## Fhod3 (Formin homology 2 domain containing 3) in Rattus norvegicus

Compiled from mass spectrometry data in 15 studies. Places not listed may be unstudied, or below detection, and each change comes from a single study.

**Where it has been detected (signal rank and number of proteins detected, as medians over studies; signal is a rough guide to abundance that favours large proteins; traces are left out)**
heart — no. 1700 of 4400 (5 studies, 940 to 3000)
right ventricle — no. 1900 of 5300 (1 study)
heart left ventricle — no. 1500 of 3300 (2 studies, 1400 to 1600)
cardiomyocytes — no. 2000 of 5500 (1 study)
primitive heart tube — no. 2300 of 7100 (1 study)
left ventricle — no. 2200 of 5400 (1 study)
right atrium — no. 2500 of 5700 (1 study)
left atrium — no. 2600 of 5600 (1 study)
frontal cortex — no. 3500 of 6700 (1 study)
INS-1E cells — no. 4800 of 10000 (1 study)

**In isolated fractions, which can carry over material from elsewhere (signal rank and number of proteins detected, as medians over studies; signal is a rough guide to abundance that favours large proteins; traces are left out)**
INS-1E cells, nucleus — no. 940 of 9300 (1 study)

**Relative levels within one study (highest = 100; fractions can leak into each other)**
fractions of INS-1E cells: nucleus 100, whole 6, cytoplasm 3, membranes 2

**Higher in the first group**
hippocampus of 8.5-month-old male rats | NHE6 knockout vs wild type | 1.9x (n=7)

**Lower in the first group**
rat INS-1E insulinoma cells | palmitate 0.4 mM (24 h) vs untreated | 1.5x (n=2)
neonatal rat ventricular myocytes in culture | Tbx18 transduction vs GFP transduction | 1.4x (n=5)

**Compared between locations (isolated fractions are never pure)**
Rattus norvegicus INS-1E cells | cytoplasm vs total lysate | 3x lower (n=3)
Rattus norvegicus INS-1E cells | membrane fraction vs total lysate | 3.3x lower (n=3)
Rattus norvegicus INS-1E cells | nucleus vs total lysate | 15x higher (n=3)
heart tissue of rats | right atrium vs right ventricle | 1.9x lower (n=3)